== PADG_07907 – Pyruvate decarboxylase, Paracoccidioides brasiliensis [C1GKQ0] ==

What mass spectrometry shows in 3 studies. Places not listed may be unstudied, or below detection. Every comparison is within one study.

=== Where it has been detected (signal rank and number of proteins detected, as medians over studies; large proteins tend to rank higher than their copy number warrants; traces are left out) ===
* cultured cells [#200 of 1000 (2 studies, 100 to 290)]
* yeast cells [#440 of 1200 (1 study)]

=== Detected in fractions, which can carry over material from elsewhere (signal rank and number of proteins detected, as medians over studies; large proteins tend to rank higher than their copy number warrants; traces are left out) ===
* cultured cells, extracellular vesicles [#69 of 660 (1 study)]